# Phosphorylation sites in human BT20 breast cancer cells after 8 minutes of FGF7 versus unstimulated cells

BT20 is a human triple-negative breast cancer cell line that expresses the receptor FGFR2b. Cells were stimulated with fibroblast growth factor 7 (FGF7) for 8 minutes and compared with unstimulated cells. Phosphopeptides were enriched with an anti-phosphotyrosine antibody and then with titanium dioxide. FGF7 binds FGFR2b and sends the receptor for degradation, unlike FGF10, which sends it back to the cell surface.

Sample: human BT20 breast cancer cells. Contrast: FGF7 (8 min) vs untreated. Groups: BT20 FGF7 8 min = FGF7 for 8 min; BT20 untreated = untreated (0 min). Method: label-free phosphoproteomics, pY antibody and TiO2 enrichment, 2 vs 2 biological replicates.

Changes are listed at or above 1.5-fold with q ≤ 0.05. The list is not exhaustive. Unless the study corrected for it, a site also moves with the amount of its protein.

Of 3581 phosphorylation sites tested, 13 were higher and 13 lower in “BT20 FGF7 8 min” than in “BT20 untreated”.

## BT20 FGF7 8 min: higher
SRRM1 S713 (Serine/arginine repetitive matrix protein 1) [Q8IYB3]: 11x; MAPK1 T185 (Mitogen-activated protein kinase 1) [P28482]: 10x; RPS6 S236 (Small ribosomal subunit protein eS6) [P62753]: 9x; MAPK3 T202 (Mitogen-activated protein kinase 3) [P27361]: 8.8x; HTATSF1 S579 (17S U2 SnRNP complex component HTATSF1) [O43719]: 6.5x; PRRC2C S1263 (Protein PRRC2C) [Q9Y520]: 6.4x; EPB41L1 S430 (Band 4.1-like protein 1) [Q9H4G0]: 6.2x; EIF4EBP1 S112 (Eukaryotic translation initiation factor 4E-binding protein 1) [Q13541]: 5.5x; EIF1 S9 (Eukaryotic translation initiation factor 1) [P41567]: 5.4x; MAPK1 Y187 (Mitogen-activated protein kinase 1) [P28482]: 5.3x; PRKDC S2612 (DNA-dependent protein kinase catalytic subunit) [P78527]: 4.9x; MAPK3 Y204 (Mitogen-activated protein kinase 3) [P27361]: 4.7x; NEK9 S2 (Serine/threonine-protein kinase Nek9) [Q8TD19]: 4x.

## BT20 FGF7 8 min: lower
NUCKS1 S113 (Nuclear ubiquitous casein and cyclin-dependent kinase substrate 1) [Q9H1E3]: 23x; USP10 S547 (Ubiquitin carboxyl-terminal hydrolase 10) [Q14694]: 15x; NME1-NME2 S260 (Nucleoside diphosphate kinase) [Q32Q12]: 6.6x; NME1 S120 (Nucleoside diphosphate kinase A) [P15531]: 6.6x; S100A9 T113 (Protein S100-A9) [P06702]: 6.1x; TRA2B S14 (Transformer-2 protein homolog beta) [P62995]: 6x; IWS1 S377 (Protein IWS1 homolog) [Q96ST2]: 5.1x; PRRC2B S226 (Protein PRRC2B) [Q5JSZ5]: 4.9x; FAM83H S881 (Protein FAM83H) [Q6ZRV2]: 4.5x; SHROOM3 S910 (Protein Shroom3) [Q8TF72]: 4.4x.
PKP3 S238 (Plakophilin-3) [Q9Y446]: 4.1x; NME1-NME2 S262 (Nucleoside diphosphate kinase) [Q32Q12]: 4.1x; TRA2A S14 (Transformer-2 protein homolog alpha) [Q13595]: 3.8x.

The activation-loop sites of ERK2 (MAPK1 T185 and Y187) and ERK1 (MAPK3 T202 and Y204) rise several-fold, the classic readout of growth-factor receptor signalling through the MAPK cascade. RPS6 S236, a ribosomal S6 kinase site, and the translation repressor EIF4EBP1 at S112 also go up, so the early response reaches the translation machinery within minutes.